**Lipids and polar metabolites in wild-type mouse cerebral hemispheres (LC-MS, negative mode)**

Cerebral hemispheres from 4-month-old wild-type C57BL/6 mice of both sexes were frozen right after dissection and profiled on a commercial untargeted metabolomics platform in negative-ion mode. These animals were the controls in a comparison with mice lacking DJ-1 (PARK7), a protein linked to early-onset Parkinson's disease.

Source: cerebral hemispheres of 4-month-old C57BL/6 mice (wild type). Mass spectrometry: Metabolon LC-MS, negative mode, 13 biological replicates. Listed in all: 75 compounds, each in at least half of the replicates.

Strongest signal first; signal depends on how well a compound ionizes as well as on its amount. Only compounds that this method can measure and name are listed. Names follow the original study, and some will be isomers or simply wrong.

rank,compound,detected in
1,Arachidonic acid,13/13
2,Stearic acid,13/13
3,Palmitic acid,13/13
4,DHA,13/13
5,Inosine,13/13
6,FA 22:4,13/13
7,LPE 22:6 (tentative),13/13
8,LPS 18:0 (tentative),13/13
9,ADP-ribose,13/13
10,Linoleic acid,13/13
11,Palmitoleic acid,13/13
12,Uridine,13/13
13,LPE 18:0,13/13
14,LPE 20:4 (tentative),13/13
15,FA 20:3,13/13
16,LPI 20:4 (tentative),13/13
17,Pyroglutamic acid,13/13
18,FA 20:1,13/13
19,FA 17:0,13/13
20,EPA,13/13
21,LPI 18:0,13/13
22,LPE 18:1,13/13
23,15-HETE,13/13
24,Homocarnosine,13/13
25,LPE P-18:1 (tentative),13/13
26,LPG 18:1 (tentative),13/13
27,LPE 16:0,13/13
28,FA 22:5,13/13
29,LPE 18:1 (tentative),13/13
30,Carnosine,13/13
31,LPE P-16:0 (tentative),13/13
32,Hypoxanthine,13/13
33,LPE P-18:0 (tentative),13/13
34,FA 17:1,13/13
35,Mead acid,13/13
36,LPI 16:0 (tentative),13/13
37,Phosphoethanolamine,13/13
38,FA 20:2,13/13
39,LPS 18:1,13/13
40,Histidine,13/13
41,Dihydroxyacetone phosphate,13/13
42,5-HETE,13/13
43,LPI 18:1 (tentative),13/13
44,LPG 16:0 (tentative),13/13
45,Oleoyl ethanolamide,13/13
46,Palmitoyl ethanolamide,13/13
47,LPC 20:4 (tentative),13/13
48,2-Hydroxypalmitic acid,13/13
49,N-Palmitoyltaurine,13/13
50,FA 18:3,13/13
51,N-Acetylmethionine,13/13
52,N-Oleoyltaurine,13/13
53,2-Hydroxystearic acid,13/13
54,MG 22:6,13/13
55,FAD,13/13
56,N-Stearoyltaurine,13/13
57,3-(4-Hydroxyphenyl)lactic acid,13/13
58,FA 19:1,13/13
59,LPE 16:0 (tentative),13/13
60,Hexose bisphosphate,13/13
61,S-Adenosylhomocysteine,13/13
62,LPS 18:1 (tentative),13/13
63,Adenylosuccinic acid,13/13
64,Succinic acid,13/13
65,Pseudouridine,13/13
66,Prostaglandin E2,13/13
67,Anserine,13/13
68,LPI 18:0 (tentative),12/13
69,GDP-fucose,13/13
70,Indoxyl sulfate,13/13
71,Phenol sulfate,13/13
72,CoA,13/13
73,Phytic acid,13/13
74,Dephospho-CoA,13/13
75,Acetyl-CoA,13/13

Free arachidonic, stearic and palmitic acids dominate the signal, and docosahexaenoic acid ranks high. This fits the fatty-acid makeup of brain membranes, and free arachidonate is known to rise rapidly after death. Many lysophospholipids carrying arachidonoyl or docosahexaenoyl chains also appear.